CRYL1 (Lambda-crystallin) in Oryctolagus cuniculus

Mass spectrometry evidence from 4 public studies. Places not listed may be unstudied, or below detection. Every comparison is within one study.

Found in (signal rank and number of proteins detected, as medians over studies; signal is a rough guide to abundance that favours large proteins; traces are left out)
- liver (Oryctolagus cuniculus with Rabbit haemorrhagic disease virus) — rank 250 of 1200 (1 study)
- liver — rank 240 of 800 (3 studies, 220 to 270)
- heart left ventricle — rank 780 of 4300 (1 study)